Title: Mus musculus Spg21 Maspardin

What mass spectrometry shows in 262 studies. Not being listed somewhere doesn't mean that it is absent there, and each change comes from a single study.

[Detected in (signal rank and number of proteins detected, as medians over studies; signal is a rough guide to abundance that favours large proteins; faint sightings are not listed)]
nucleus pulposus [no. 1200 of 4300 (1 study)]
macrophages [no. 1500 of 5500 (2 studies, 1400 to 1600)]
peritoneal macrophages [no. 1700 of 6800 (1 study)]
splenic red pulp macrophages [no. 1800 of 6400 (1 study)]
peritoneal mast cells [no. 1600 of 4700 (1 study)]
gonadal white adipocytes [no. 2000 of 7600 (1 study)]
cultured microglia [no. 1900 of 7000 (1 study)]
podocytes [no. 2100 of 7400 (1 study)]
bone marrow-derived macrophages [no. 2000 of 6200 (8 studies, middle half 1800 to 2100)]
spinal cord macrophages [no. 2400 of 8400 (1 study)]
tail tendon [no. 1300 of 2300 (1 study)]
activated B cells [no. 2300 of 7800 (2 studies, 2000 to 2600)]
preosteoclasts [no. 2000 of 5600 (1 study)]
BMA3.1A7 cells [no. 2000 of 5500 (1 study)]
liver-recruited macrophages [no. 1800 of 4600 (1 study)]
lung tumor [no. 2100 of 5500 (1 study)]
reprogrammed hepatocytes [no. 1700 of 3800 (1 study)]
epididymal white adipose tissue [no. 2200 of 6200 (3 studies, 2100 to 2900)]
B16 cells [no. 2200 of 5600 (1 study)]
bone marrow-derived dendritic cells [no. 1700 of 3200 (1 study)]
MIN6 cells [no. 2700 of 8300 (1 study)]
spleen B cells [no. 2400 of 5900 (2 studies, 1900 to 2900)]
Hoxb8-derived macrophages [no. 2200 of 5100 (2 studies, 2000 to 2400)]
lymph node fibroblastic reticular cells [no. 1600 of 2800 (1 study)]
IMG microglial cells [no. 2800 of 7700 (2 studies, 2600 to 2900)]
MutuDC cells [no. 2500 of 6400 (1 study)]
bone marrow inflammatory monocytes [no. 2600 of 6700 (1 study)]
glomeruli [no. 3100 of 9700 (1 study)]
lens fiber cells [no. 1600 of 2400 (1 study)]
glomerulus [no. 2600 of 6100 (3 studies, 2300 to 4700)]
pancreatic cancer cells [no. 2800 of 7100 (1 study)]
RAW264.7 cells [no. 2400 of 5500 (2 studies, 2100 to 2800)]
tenocytes [no. 2600 of 6200 (1 study)]
mast cells [no. 2700 of 6600 (1 study)]
peritoneal exudate cells [no. 2300 of 4700 (1 study)]
C2C12 cells [no. 2600 of 6100 (2 studies, 2400 to 2900)]
3T3-L1 adipocytes [no. 1800 of 3000 (1 study)]
mini-oocytes [no. 2700 of 6000 (1 study)]
superior mesenteric artery [no. 1700 of 2400 (1 study)]
B16-F10 cells [no. 3000 of 7400 (1 study)]
cortex [no. 2800 of 6700 (1 study)]
spleen [no. 3100 of 8100 (7 studies, 1600 to 5400)]
lens [no. 1900 of 3100 (2 studies)]
cancer-associated fibroblasts [no. 2600 of 5500 (1 study)]
Hoxb8-derived neutrophils [no. 2200 of 3900 (1 study)]
embryonic fibroblasts [no. 2800 of 6400 (18 studies, middle half 2600 to 3600)]
Hoxb8 progenitor cells [no. 2500 of 4800 (1 study)]
cortical thymic epithelial cells [no. 2000 of 2900 (1 study)]
neuroblastoma tumor [no. 3300 of 8200 (2 studies, 3000 to 3700)]
lung fibroblasts [no. 3100 of 7100 (1 study)]
paw skin [no. 3100 of 6900 (2 studies, 2800 to 3300)]
alveolar macrophages [no. 2300 of 4000 (1 study)]
iKras PDAC cells [no. 2700 of 5100 (1 study)]
cortical neurons [no. 2900 of 6000 (5 studies, 2400 to 4900)]
liver sinusoidal endothelial cells [no. 3000 of 6500 (1 study)]
AML cells [no. 2900 of 5600 (1 study)]
bone marrow neutrophils [no. 2500 of 4100 (2 studies, 2300 to 2700)]
AML12 cells [no. 2500 of 4100 (3 studies, 2300 to 3100)]
C2C12 myotubes [no. 2800 of 5300 (2 studies, 2400 to 3300)]
thymus [no. 3500 of 7900 (2 studies, 3200 to 3700)]
natural killer cells [no. 2600 of 4600 (2 studies, 2200 to 3000)]
lung neutrophils [no. 2500 of 4000 (2 studies, 2300 to 2700)]
hepatoma cells [no. 3600 of 8600 (1 study)]
hematopoietic progenitor cells [no. 3200 of 6600 (1 study)]
marginal zone B cells [no. 2800 of 4900 (1 study)]
splenic marginal zone B cells [no. 2800 of 4900 (1 study)]
fibroblasts [no. 3200 of 6400 (2 studies, 3000 to 3300)]
immortalized bone marrow-derived macrophages [no. 2800 of 5100 (3 studies, 2300 to 2900)]
immortalized macrophages [no. 2800 of 4900 (1 study)]
J774A.1 cells [no. 3100 of 5900 (1 study)]
blastocyst [no. 2900 of 5200 (2 studies, 2700 to 3100)]
BV-2 cells [no. 3200 of 6200 (3 studies, 1800 to 3700)]
leukemia stem cells [no. 3200 of 6100 (2 studies, 1900 to 4400)]
pancreatic islets [no. 3400 of 7200 (4 studies, 3200 to 4300)]
kidney tubules [no. 3300 of 6600 (1 study)]
embryo head [no. 3500 of 7400 (1 study)]
cortical neurons (Mus musculus with West Nile virus) [no. 2900 of 4800 (1 study)]
bone marrow monocytes [no. 2700 of 4100 (1 study)]
subcutaneous white adipose tissue [no. 3300 of 6100 (3 studies, 2500 to 4200)]
embryonic stem cells [no. 3400 of 6400 (8 studies, middle half 2700 to 4100)]
pericytes [no. 3000 of 5000 (1 study)]
T cells [no. 3500 of 6800 (2 studies, 3300 to 3600)]
microglia [no. 3300 of 6000 (7 studies, 1700 to 3700)]
visceral adipose tissue [no. 4000 of 8700 (1 study)]
NIH-3T3 cells [no. 3400 of 6200 (4 studies, 2800 to 4200)]
quadriceps muscle [no. 2800 of 4000 (1 study)]
blood progenitor cells [no. 4000 of 8300 (1 study)]
hypothalamus [no. 3500 of 6600 (2 studies, 3100 to 3900)]
adipose tissue [no. 3500 of 6500 (1 study)]
B cells [no. 3600 of 6800 (2 studies, 3400 to 3900)]
Ba/F3 cells [no. 3100 of 4900 (1 study)]
ovary [no. 3700 of 6900 (2 studies, 3200 to 4100)]
CD8+ T cells [no. 3600 of 6800 (7 studies, 2400 to 4000)]
cytotoxic T cells [no. 3600 of 6800 (3 studies, 3400 to 4000)]
N9 microglia [no. 3500 of 6300 (1 study)]
primary neurons [no. 4300 of 9200 (1 study)]
γδT17 cells [no. 3500 of 6100 (1 study)]
Neuro-2a cells [no. 3900 of 7200 (2 studies, 3100 to 4700)]
dentate gyrus [no. 3200 of 4700 (1 study)]
lung [no. 3800 of 6600 (11 studies, middle half 3000 to 4000)]
bone marrow [no. 4100 of 7600 (2 studies, 3700 to 4400)]
cerebellum [no. 3600 of 6000 (1 study)]
midbrain [no. 3300 of 5100 (1 study)]
subcutaneous adipose tissue [no. 4400 of 8700 (1 study)]
brain endothelial cells [no. 3800 of 6400 (2 studies, 3400 to 4100)]
liver [no. 4000 of 7000 (16 studies, middle half 2800 to 4500)]
E0771 cells [no. 3700 of 6000 (1 study)]
lymph node T cells [no. 4000 of 7000 (1 study)]
dorsal root ganglion [no. 4500 of 8800 (2 studies, 4100 to 4800)]
spinal cord stem cell cultures [no. 3400 of 4900 (1 study)]
hepatocytes [no. 4100 of 7100 (2 studies, 3500 to 4600)]
astrocytes [no. 4000 of 6800 (2 studies, 3700 to 4200)]
brown adipose tissue [no. 3800 of 6000 (3 studies, 3100 to 5000)]
jejunum [no. 4300 of 7600 (2 studies, 3400 to 5100)]
pancreas [no. 4200 of 7400 (2 studies, 3200 to 5200)]
diaphragm [no. 3900 of 6100 (1 study)]
hippocampal neurons [no. 4200 of 7300 (2 studies, 3400 to 5100)]
hippocampus [no. 4200 of 7300 (3 studies, 2700 to 4900)]
gonadal adipose tissue [no. 4000 of 6400 (1 study)]
testis [no. 4600 of 8400 (3 studies, 4300 to 5800)]
Th2 cells [no. 4300 of 7200 (1 study)]
primary myoblasts [no. 3900 of 6000 (1 study)]
blood myeloid cells [no. 4000 of 6000 (1 study)]
striatum [no. 4500 of 7800 (3 studies, 3200 to 5200)]
cerebral cortex [no. 4800 of 8600 (1 study)]
kidney [no. 4400 of 7400 (7 studies, 3400 to 5600)]
CD4+ T cells [no. 4400 of 7200 (4 studies, 3200 to 5000)]
Hepa 1-6 cells [no. 4600 of 7800 (1 study)]
MH22a cells [no. 4200 of 6300 (1 study)]
thoracic aorta [no. 4700 of 7900 (1 study)]
retina [no. 4400 of 6800 (2 studies, 3600 to 5100)]
colon [no. 5100 of 8800 (3 studies, 4700 to 5100)]
spermatogonia [no. 4700 of 7300 (1 study)]
pluripotent stem cells [no. 4600 of 7000 (1 study)]
small intestine [no. 4600 of 6900 (1 study)]
skeletal muscle [no. 4900 of 7500 (2 studies, 4300 to 5600)]
stomach [no. 5100 of 8000 (2 studies, 4900 to 5300)]
ML-1 cells [no. 4800 of 7000 (1 study)]
muscle stem cells [no. 4800 of 6900 (1 study)]
anterior presomitic mesoderm [no. 5100 of 7500 (1 study)]
brain [no. 5200 of 7700 (8 studies, middle half 4100 to 5500)]
somites [no. 5100 of 7500 (1 study)]
posterior presomitic mesoderm [no. 5100 of 7400 (1 study)]
thalamus [no. 5700 of 8800 (1 study)]

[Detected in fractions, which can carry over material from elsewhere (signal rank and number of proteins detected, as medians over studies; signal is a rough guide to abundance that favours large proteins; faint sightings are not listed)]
bone marrow, membranes [no. 2400 of 8900 (1 study)]

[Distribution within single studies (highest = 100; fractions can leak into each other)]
BV-2 cells 100, cultured microglia 97, microglia 23
paw skin 100, dorsal root ganglion 74, dorsal spinal cord 52, sciatic nerve 41
fractions of neural stem cells: cytosol 100, whole 77, nucleus 28
fractions of 4T1 cells: blebbisomes 100, small extracellular vesicles 82, large extracellular vesicles 81, 2800 g pellet 48, down to motile vesicles 31

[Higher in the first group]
3T3-L1 adipocytes differentiated in culture | Lactobacillus reuteri lysate vs untreated, day 8 of differentiation | 1.6-fold (n=4)
whole aorta of Srf-floxed mice treated with tamoxifen | angiotensin II infusion vs no angiotensin II, in control mice | 1.5-fold (n=6)
primary B cells from mouse lymph nodes, activated in culture | LPS + IL-4 stimulation vs naive | 2-fold (n=3)
CD19+ B cells sorted from lymph nodes of adult C57BL/6 mice | LPS and IL-4 (24 h) vs naive | 1.6-fold (n=3)
medium conditioned for 24 h by gonadal white adipose tissue adipocytes from high-fat-diet-fed mice | medium from Atg7 knockout adipocytes vs medium from wild type adipocytes, both on high-fat diet | 1.9-fold (n=4)
heart tissue of mice | heterozygous Chchd10 mutant knock-in vs wild type | 1.4-fold (n=4)
quiescent primary lung fibroblasts from mice, grown to confluence in culture | 450 mOsm/l medium vs 350 mOsm/l control, both at 37 °C | 1.4-fold (n=2)
mouse embryonic fibroblast (MEF) cells | osmotic stress (sucrose 450 mosm/L, 24 h) vs control medium, both mock transfected | 2-fold (n=5)
CD11b-positive microglia isolated from cerebrum of mice | APP NL-G-F knock-in vs wild type, 12 months old | 1.5-fold (n=3)
oocyte-like cells (mini-oocytes) induced in culture from mouse embryonic stem cells vs fully grown oocytes collected from ovaries of mice | 4F mini-oocytes (day 21) vs in vivo fully grown oocytes | 3-fold (n=3)
oocyte-like cells (mini-oocytes) induced in culture from mouse embryonic stem cells vs fully grown oocytes collected from ovaries of mice | 8F mini-oocytes (day 21) vs in vivo fully grown oocytes | 1.5-fold (n=3)
pancreas of mice | cerulein-induced acute pancreatitis vs sham | 1.8-fold (n=6)
pancreatic islets of female mice | beta-cell Vps41 knockout vs floxed control | 2-fold (n=3)
sorted male germ cells from mouse testis | zygotene vs leptotene spermatocytes | 2.6-fold (n=3)
spleen of C57BL/6J mice | 4 weeks vs 1 week of age | 1.7-fold (n=10)

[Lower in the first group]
sorted CD45-intermediate B220-intermediate IgM-negative pro- and pre-B cell precursors from bone marrow of mice | leukemia with heterozygous mutant IL7R vs control pro/pre-B cells | 2-fold (n=3)
mouse embryonic stem cells (E14TG2a) differentiated towards epiblast-like cells | 48 h of epiblast-like cell induction vs untreated | 2.3-fold (n=4)
mouse embryonic stem cells (E14TG2a) differentiated towards epiblast-like cells | 72 h of epiblast-like cell induction vs untreated | 2.2-fold (n=4)
mouse E14Tg2a embryonic stem cells | serum/LIF steady state vs 2iL ground state | 1.5-fold (n=3)
mouse embryonic stem cell-derived gastruloids | 48 h vs 0 h | 1.5-fold (n=3)
immortalized mouse macrophages (wild type) | LPS (24 h) vs untreated | 1.6-fold (n=3)
immortalized mouse macrophages with CRISPR MARCKS knockout | LPS (24 h) vs untreated, in MARCKS knockout cells | 1.7-fold (n=3)
mouse MBEC4 brain microvascular endothelial cells | low arginine vs normal arginine medium, both with DMSO | 1.6-fold (n=3)
mouse MBEC4 brain microvascular endothelial cells | low arginine vs normal arginine medium, both with GCN2iB | 1.7-fold (n=3)
MutuDC dendritic cell line from mouse | CpG vs mock | 1.5-fold (n=3)
sorted male germ cells from mouse testis | round spermatids vs late diplotene spermatocytes | 3.7-fold (n=3)

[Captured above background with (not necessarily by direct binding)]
anti-HA pull-downs from immortalized mouse embryonic fibroblasts | LysoTag lysosome IP vs mock IP, wild-type VPS35 | 8.4-fold (n=6)
anti-HA pull-downs from immortalized mouse embryonic fibroblasts | LysoTag lysosome IP vs mock IP, VPS35 D620N | 11-fold (n=6)
anti-HA pull-downs from homozygous VPS35 D620N knock-in mouse embryonic fibroblasts | LysoTag lysosome IP vs mock IP | 6.6-fold (n=6)
biotinylated proteins captured from hippocampal CA1 pyramidal neurons of mice | PSD95 intrabody-TurboID vs control TurboID, wild-type mice, 6 months | quantified only in WT 6m PSD95 (n=4)
anti-HA lysosome immunoprecipitates from mouse Neuro-2a neuroblastoma cells | TMEM192-3xHA anti-HA LysoIP vs untagged background, cells expressing human APOE3 | 10-fold (n=3)

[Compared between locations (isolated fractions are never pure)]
extracellular vesicles from mouse 4T1 breast cancer cells | MoVes vs small EVs | 2.2-fold lower (n=3)
extracellular vesicles from mouse 4T1 breast cancer cells | MoVes vs large EVs | 2.9-fold lower (n=3)
Mus musculus nuclear extract | kidney vs liver, ZT10 | 2.3-fold higher (n=3)
mouse neural stem cells | nucleus vs whole cell input | 2.7-fold lower (n=4)
mouse neural stem cells | nucleus vs cytosol | 3.4-fold lower (n=4)

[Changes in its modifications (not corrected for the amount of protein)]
S304 phosphorylation (Q9CQC8): 3T3-L1 adipocytes differentiated in culture from fibroblasts | BCNU and auranofin (2 h) vs untreated, both without insulin | 2.1-fold higher (n=4)
S304 phosphorylation (Q9CQC8): 3T3-L1 adipocytes differentiated in culture from fibroblasts | BCNU and auranofin (2 h) vs untreated, both stimulated with insulin | 2.4-fold higher (n=4)
S304 phosphorylation (Q9CQC8): mouse 3T3-L1 adipocytes differentiated in culture | chronic insulin vs untreated, both insulin-stimulated | 2.3-fold lower (n=4)
S304 phosphorylation (Q9CQC8): mouse 3T3-L1 adipocytes differentiated in culture | dexamethasone vs untreated, both insulin-stimulated | 2.5-fold lower (n=4)
S304 phosphorylation (Q9CQC8): mouse 3T3-L1 adipocytes differentiated in culture | antimycin A vs untreated, both insulin-stimulated | 1.7-fold lower (n=4)
S304 phosphorylation (Q9CQC8): mouse 3T3-L1 adipocytes differentiated in culture | dexamethasone vs untreated, both unstimulated | 2.4-fold lower (n=4)
S304 phosphorylation (Q9CQC8): mouse embryonic stem cells grown in SILAC medium | etoposide (0.5 µM, 4 h) vs untreated | 2-fold higher (n=2)
S304 phosphorylation (Q9CQC8): quiescent primary lung fibroblasts from mice, grown to confluence in culture | 450 mOsm/l medium vs 350 mOsm/l control, both at 37 °C | 2.6-fold higher (n=2)
S304 phosphorylation (Q9CQC8): mouse NMuMG mammary epithelial cells stably expressing the indicated construct | full-length Fgfr2 overexpression vs GFP | 2.4-fold higher (n=4)